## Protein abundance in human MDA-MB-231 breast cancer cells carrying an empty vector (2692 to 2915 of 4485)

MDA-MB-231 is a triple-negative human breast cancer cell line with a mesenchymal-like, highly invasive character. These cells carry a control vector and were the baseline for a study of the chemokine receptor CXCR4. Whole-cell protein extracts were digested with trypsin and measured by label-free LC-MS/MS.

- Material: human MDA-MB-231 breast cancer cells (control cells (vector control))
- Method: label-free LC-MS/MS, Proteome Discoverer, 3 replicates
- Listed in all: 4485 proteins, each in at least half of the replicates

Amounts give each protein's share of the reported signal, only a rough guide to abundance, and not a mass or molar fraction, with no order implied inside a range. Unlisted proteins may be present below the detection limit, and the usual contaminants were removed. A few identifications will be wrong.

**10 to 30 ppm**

| gene | protein id | name |
| --- | --- | --- |
| ABHD12 | Q8N2K0 | Lysophosphatidylserine lipase ABHD12 |
| ACAA1 | P09110 | 3-ketoacyl-CoA thiolase, peroxisomal |
| ACBD3 | Q9H3P7 | Golgi resident protein GCP60 |
| ACOX3 | O15254 | Peroxisomal acyl-coenzyme A oxidase 3 |
| ACP1 | P24666 | Low molecular weight phosphotyrosine protein phosphatase |
| ACP2 | P11117 | Lysosomal acid phosphatase |
| ACSS2 | Q9NR19 | Acetyl-coenzyme A synthetase, cytoplasmic |
| ACTR10 | Q9NZ32 | Actin-related protein 10 |
| AGO2 | Q9UKV8 | Protein argonaute-2 |
| AK6 | Q9Y3D8 | Adenylate kinase isoenzyme 6 |
| ALG1 | Q9BT22 | Chitobiosyldiphosphodolichol beta-mannosyltransferase |
| ALG2 | Q9H553 | Alpha-1,3/1,6-mannosyltransferase ALG2 |
| AQR | O60306 | RNA helicase aquarius |
| ARFGEF1 | Q9Y6D6 | Brefeldin A-inhibited guanine nucleotide-exchange protein 1 |
| ASAP1 | Q9ULH1 | Arf-GAP with SH3 domain, ANK repeat and PH domain-containing protein 1 |
| ATAD1 | Q8NBU5 | Outer mitochondrial transmembrane helix translocase |
| ATP5MJ | P56378 | ATP synthase F(0) complex subunit j, mitochondrial |
| ATP6V0D1 | P61421 | V-type proton ATPase subunit d 1 |
| ATP6V1H | Q9UI12 | V-type proton ATPase subunit H |
| ATXN2 | Q99700 | Ataxin-2 |
| AURKB | Q96GD4 | Aurora kinase B |
| BANF1 | O75531 | Barrier-to-autointegration factor |
| BCL10 | O95999 | B-cell lymphoma/leukemia 10 |
| BOLA3 | Q53S33 | BolA-like protein 3 |
| BRD8 | Q9H0E9 | Bromodomain-containing protein 8 |
| CCDC43 | Q96MW1 | Coiled-coil domain-containing protein 43 |
| CCDC86 | Q9H6F5 | Coiled-coil domain-containing protein 86 |
| CCN1 | O00622 | CCN family member 1 |
| CD58 | P19256 | Lymphocyte function-associated antigen 3 |
| CD74 | P04233 | HLA class II histocompatibility antigen gamma chain |
| CDK6 | Q00534 | Cyclin-dependent kinase 6 |
| CDK9 | P50750 | Cyclin-dependent kinase 9 |
| CDS2 | O95674 | Phosphatidate cytidylyltransferase 2 |
| CFAP20 | Q9Y6A4 | Cilia- and flagella-associated protein 20 |
| CFL2 | Q9Y281 | Cofilin-2 |
| CGAS | Q8N884 | Cyclic GMP-AMP synthase |
| CHID1 | Q9BWS9 | Chitinase domain-containing protein 1 |
| CHM | P24386 | Rab proteins geranylgeranyltransferase component A 1 |
| CKAP2L | Q8IYA6 | Cytoskeleton-associated protein 2-like |
| CLGN | O14967 | Calmegin |
| CMSS1 | Q9BQ75 | Protein CMSS1 |
| CRLF3 | Q8IUI8 | Cytokine receptor-like factor 3 |
| CTCF | P49711 | Transcriptional repressor CTCF |
| CTSL | P07711 | Procathepsin L |
| CZIB | Q9NWV4 | CXXC motif containing zinc binding protein |
| DAG1 | Q14118 | Dystroglycan 1 |
| DAP | P51397 | Death-associated protein 1 |
| DARS2 | Q6PI48 | Aspartate--tRNA ligase, mitochondrial |
| DCAF7 | P61962 | DDB1- and CUL4-associated factor 7 |
| DCXR | Q7Z4W1 | L-xylulose reductase |
| DDX41 | Q9UJV9 | Probable ATP-dependent RNA helicase DDX41 |
| DDX52 | Q9Y2R4 | Probable ATP-dependent RNA helicase DDX52 |
| DHODH | Q02127 | Dihydroorotate dehydrogenase (quinone), mitochondrial |
| DNAJB12 | Q9NXW2 | DnaJ homolog subfamily B member 12 |
| DNAJC1 | Q96KC8 | DnaJ homolog subfamily C member 1 |
| DNAJC2 | Q99543 | DnaJ homolog subfamily C member 2 |
| DNPEP | Q9ULA0 | Aspartyl aminopeptidase |
| DUSP12 | Q9UNI6 | Dual specificity protein phosphatase 12 |
| EARS2 | Q5JPH6 | Nondiscriminating glutamyl-tRNA synthetase EARS2, mitochondrial |
| ECD | O95905 | Protein ecdysoneless homolog |
| ELOA | Q14241 | Elongin-A |
| ELP2 | Q6IA86 | Elongator complex protein 2 |
| EXOC2 | Q96KP1 | Exocyst complex component 2 |
| EXOC3 | O60645 | Exocyst complex component 3 |
| EXOSC7 | Q15024 | Exosome complex component RRP42 |
| EXOSC8 | Q96B26 | Exosome complex component RRP43 |
| EXOSC9 | Q06265 | Exosome complex component RRP45 |
| FAM98A | Q8NCA5 | Protein FAM98A |
| FHL3 | Q13643 | Four and a half LIM domains protein 3 |
| FRG1 | Q14331 | Protein FRG1 |
| FXR2 | P51116 | RNA-binding protein FXR2 |
| GFM2 | Q969S9 | Ribosome-releasing factor 2, mitochondrial |
| GOLGA3 | Q08378 | Golgin subfamily A member 3 |
| GOPC | Q9HD26 | Golgi-associated PDZ and coiled-coil motif-containing protein |
| GPATCH8 | Q9UKJ3 | G patch domain-containing protein 8 |
| GPRC5A | Q8NFJ5 | Retinoic acid-induced protein 3 |
| GSK3A | P49840 | Glycogen synthase kinase-3 alpha |
| H2AC25 | Q7L7L0 | Histone H2A type 3 |
| HDAC6 | Q9UBN7 | Protein deacetylase HDAC6 |
| HIF1AN | Q9NWT6 | Hypoxia-inducible factor 1-alpha inhibitor |
| HOOK3 | Q86VS8 | Protein Hook homolog 3 |
| IAH1 | Q2TAA2 | Isoamyl acetate-hydrolyzing esterase 1 homolog |
| IKBKG | Q9Y6K9 | NF-kappa-B essential modulator |
| ILVBL | A1L0T0 | 2-hydroxyacyl-CoA lyase 2 |
| INTS3 | Q68E01 | Integrator complex subunit 3 |
| IRF2BP1 | Q8IU81 | Interferon regulatory factor 2-binding protein 1 |
| IRF2BP2 | Q7Z5L9 | Interferon regulatory factor 2-binding protein 2 |
| ITGA5 | P08648 | Integrin alpha-5 |
| ITPRID2 | P28290 | Protein ITPRID2 |
| KDSR | Q06136 | 3-ketodihydrosphingosine reductase |
| KEAP1 | Q14145 | Kelch-like ECH-associated protein 1 |
| KGD4 | P82909 | Alpha-ketoglutarate dehydrogenase component 4 |
| LIG1 | P18858 | DNA ligase 1 |
| M6PR | P20645 | Cation-dependent mannose-6-phosphate receptor |
| MALT1 | Q9UDY8 | Mucosa-associated lymphoid tissue lymphoma translocation protein 1 |
| MAN1B1 | Q9UKM7 | Endoplasmic reticulum mannosyl-oligosaccharide 1,2-alpha-mannosidase |
| MAP1LC3B | Q9GZQ8 | Microtubule-associated protein 1 light chain 3 beta |
| MAP1S | Q66K74 | Microtubule-associated protein 1S |
| METTL13 | Q8N6R0 | eEF1A lysine and N-terminal methyltransferase |
| MICOS13 | Q5XKP0 | MICOS complex subunit MIC13 |
| MMTAG2 | Q9BU76 | Multiple myeloma tumor-associated protein 2 |
| MMUT | P22033 | Methylmalonyl-CoA mutase, mitochondrial |
| MRPL20 | Q9BYC9 | Large ribosomal subunit protein bL20m |
| MRPL23 | Q16540 | Large ribosomal subunit protein uL23m |
| MRPL4 | Q9BYD3 | Large ribosomal subunit protein uL4m |
| MRPS14 | O60783 | Small ribosomal subunit protein uS14m |
| MRPS16 | Q9Y3D3 | Small ribosomal subunit protein bS16m |
| MRPS31 | Q92665 | Small ribosomal subunit protein mS31 |
| MTA1 | Q13330 | Metastasis-associated protein MTA1 |
| MTIF2 | P46199 | Translation initiation factor IF-2, mitochondrial |
| NCOR1 | O75376 | Nuclear receptor corepressor 1 |
| NDUFA10 | O95299 | NADH dehydrogenase [ubiquinone] 1 alpha subcomplex subunit 10, mitochondrial |
| NDUFA12 | Q9UI09 | NADH dehydrogenase [ubiquinone] 1 alpha subcomplex subunit 12 |
| NDUFA6 | P56556 | NADH dehydrogenase [ubiquinone] 1 alpha subcomplex subunit 6 |
| NDUFC2 | O95298 | NADH dehydrogenase [ubiquinone] 1 subunit C2 |
| NDUFS8 | O00217 | NADH dehydrogenase [ubiquinone] iron-sulfur protein 8, mitochondrial |
| NEMP1 | O14524 | Nuclear envelope integral membrane protein 1 |
| NFU1 | Q9UMS0 | NFU1 iron-sulfur cluster scaffold homolog, mitochondrial |
| NIF3L1 | Q9GZT8 | NIF3-like protein 1 |
| NIFK | Q9BYG3 | MKI67 FHA domain-interacting nucleolar phosphoprotein |
| NMD3 | Q96D46 | 60S ribosomal export protein NMD3 |
| NME6 | O75414 | Nucleoside diphosphate kinase 6 |
| NOM1 | Q5C9Z4 | Nucleolar MIF4G domain-containing protein 1 |
| NOSIP | Q9Y314 | Nitric oxide synthase-interacting protein |
| NOTCH2 | Q04721 | Neurogenic locus notch homolog protein 2 |
| NR2C2AP | Q86WQ0 | Nuclear receptor 2C2-associated protein |
| NUDT19 | A8MXV4 | Acyl-coenzyme A diphosphatase NUDT19 |
| NXN | Q6DKJ4 | Nucleoredoxin |
| OCRL | Q01968 | Inositol polyphosphate 5-phosphatase OCRL |
| OTUD6B | Q8N6M0 | Deubiquitinase OTUD6B |
| OXCT1 | P55809 | Succinyl-CoA:3-ketoacid coenzyme A transferase 1, mitochondrial |
| PDLIM4 | P50479 | PDZ and LIM domain protein 4 |
| PHPT1 | Q9NRX4 | 14 kDa phosphohistidine phosphatase |
| PIGT | Q969N2 | GPI-anchor transamidase component PIGT |
| PITPNA | Q00169 | Phosphatidylinositol transfer protein alpha isoform |
| PNO1 | Q9NRX1 | RNA-binding protein PNO1 |
| POLD3 | Q15054 | DNA polymerase delta subunit 3 |
| POLR1D | P0DPB6 | DNA-directed RNA polymerases I and III subunit RPAC2 |
| POP7 | O75817 | Ribonuclease P protein subunit p20 |
| PPFIBP1 | Q86W92 | Liprin-beta-1 |
| PPIE | Q9UNP9 | Peptidyl-prolyl cis-trans isomerase E |
| PPIL4 | Q8WUA2 | Peptidyl-prolyl cis-trans isomerase-like 4 |
| PRKCI | P41743 | Protein kinase C iota type |
| PRPSAP1 | Q14558 | Phosphoribosyl pyrophosphate synthase-associated protein 1 |
| PSMB10 | P40306 | Proteasome subunit beta type-10 |
| PSMF1 | Q92530 | Proteasome inhibitor PI31 subunit |
| RAB23 | Q9ULC3 | Ras-related protein Rab-23 |
| RAB27A | P51159 | Ras-related protein Rab-27A |
| RAB31 | Q13636 | Ras-related protein Rab-31 |
| RAB34 | Q9BZG1 | Ras-related protein Rab-34 |
| RAB5A | P20339 | Ras-related protein Rab-5A |
| RABIF | P47224 | Guanine nucleotide exchange factor MSS4 |
| RAD23A | P54725 | UV excision repair protein RAD23 homolog A |
| RAP2B | P61225 | Ras-related protein Rap-2b |
| RBBP4 | Q09028 | Histone-binding protein RBBP4 |
| RBM6 | P78332 | RNA-binding protein 6 |
| RDH14 | Q9HBH5 | Retinol dehydrogenase 14 |
| REPIN1 | Q9BWE0 | DNA-binding protein REPIN1 |
| RER1 | O15258 | Protein RER1 |
| REXO4 | Q9GZR2 | RNA exonuclease 4 |
| RNF113A | O15541 | E3 ubiquitin-protein ligase RNF113A |
| RPS6KA1 | Q15418 | Ribosomal protein S6 kinase alpha-1 |
| RUFY2 | Q8WXA3 | RUN and FYVE domain-containing protein 2 |
| SCAF4 | O95104 | SR-related and CTD-associated factor 4 |
| SCAMP2 | O15127 | Secretory carrier-associated membrane protein 2 |
| SDF4 | Q9BRK5 | 45 kDa calcium-binding protein |
| SFSWAP | Q12872 | Splicing factor, suppressor of white-apricot homolog |
| SHMT1 | P34896 | Serine hydroxymethyltransferase, cytosolic |
| SHPK | Q9UHJ6 | Sedoheptulokinase |
| SIGMAR1 | Q99720 | Sigma non-opioid intracellular receptor 1 |
| SIPA1L1 | O43166 | Signal-induced proliferation-associated 1-like protein 1 |
| SLC25A4 | P12235 | ADP/ATP translocase 1 |
| SMYD5 | Q6GMV2 | Protein-lysine N-trimethyltransferase SMYD5 |
| SNAP23 | O00161 | Synaptosomal-associated protein 23 |
| SNX27 | Q96L92 | Sorting nexin-27 |
| SRXN1 | Q9BYN0 | Sulfiredoxin-1 |
| STUB1 | Q9UNE7 | E3 ubiquitin-protein ligase CHIP |
| STX3 | Q13277 | Syntaxin-3 |
| STX5 | Q13190 | Syntaxin-5 |
| SUPV3L1 | Q8IYB8 | ATP-dependent RNA helicase SUPV3L1, mitochondrial |
| SURF6 | O75683 | Surfeit locus protein 6 |
| SUZ12 | Q15022 | Polycomb protein SUZ12 |
| SYNGR2 | O43760 | Synaptogyrin-2 |
| TARS2 | Q9BW92 | Threonine--tRNA ligase, mitochondrial |
| TBC1D24 | Q9ULP9 | TBC1 domain family member 24 |
| TBC1D9B | Q66K14 | TBC1 domain family member 9B |
| TBK1 | Q9UHD2 | Serine/threonine-protein kinase TBK1 |
| TDP1 | Q9NUW8 | Tyrosyl-DNA phosphodiesterase 1 |
| TEX264 | Q9Y6I9 | Testis-expressed protein 264 |
| THEM6 | Q8WUY1 | Protein THEM6 |
| TIMM23 | O14925 | Mitochondrial import inner membrane translocase subunit Tim23 |
| TMEM205 | Q6UW68 | Transmembrane protein 205 |
| TMEM30A | Q9NV96 | Cell cycle control protein 50A |
| TOMM7 | Q9P0U1 | Mitochondrial import receptor subunit TOM7 homolog |
| TPM1 | P09493 | Tropomyosin alpha-1 chain |
| TRAF2 | Q12933 | TNF receptor-associated factor 2 |
| TRIP6 | Q15654 | Thyroid receptor-interacting protein 6 |
| TRMT112 | Q9UI30 | Multifunctional methyltransferase subunit TRM112-like protein |
| TSSC4 | Q9Y5U2 | U5 small nuclear ribonucleoprotein TSSC4 |
| TXNRD2 | Q9NNW7 | Thioredoxin reductase 2, mitochondrial |
| UBQLN2 | Q9UHD9 | Ubiquilin-2 |
| UBR7 | Q8N806 | Putative E3 ubiquitin-protein ligase UBR7 |
| UFL1 | O94874 | E3 UFM1-protein ligase 1 |
| UFM1 | P61960 | Ubiquitin-fold modifier 1 |
| UPF2 | Q9HAU5 | Regulator of nonsense transcripts 2 |
| UQCC2 | Q9BRT2 | Ubiquinol-cytochrome c reductase complex assembly factor 2 |
| VPS33A | Q96AX1 | Vacuolar protein sorting-associated protein 33A |
| VPS53 | Q5VIR6 | Vacuolar protein sorting-associated protein 53 homolog |
| WASH2P | Q6VEQ5 | WAS protein family homolog 2 |
| WDR33 | Q9C0J8 | pre-mRNA 3' end processing protein WDR33 |
| WNK2 | Q9Y3S1 | Serine/threonine-protein kinase WNK2 |
| WTAP | Q15007 | Pre-mRNA-splicing regulator WTAP |
| YIF1A | O95070 | Protein YIF1A |
| YIPF3 | Q9GZM5 | Protein YIPF3 |
| ZC3H4 | Q9UPT8 | Zinc finger CCCH domain-containing protein 4 |
| ZCCHC8 | Q6NZY4 | Zinc finger CCHC domain-containing protein 8 |
| ZFP91 | Q96JP5 | E3 ubiquitin-protein ligase ZFP91 |
| ZFYVE16 | Q7Z3T8 | Zinc finger FYVE domain-containing protein 16 |
| ZMYND8 | Q9ULU4 | MYND-type zinc finger-containing chromatin reader ZMYND8 |
| ZNF598 | Q86UK7 | E3 ubiquitin-protein ligase ZNF598 |
| ZNF622 | Q969S3 | Cytoplasmic 60S subunit biogenesis factor ZNF622 |
| ZNF706 | Q9Y5V0 | Zinc finger protein 706 |
| ZNF787 | Q6DD87 | Zinc finger protein 787 |
| ZRANB2 | O95218 | Zinc finger Ran-binding domain-containing protein 2 |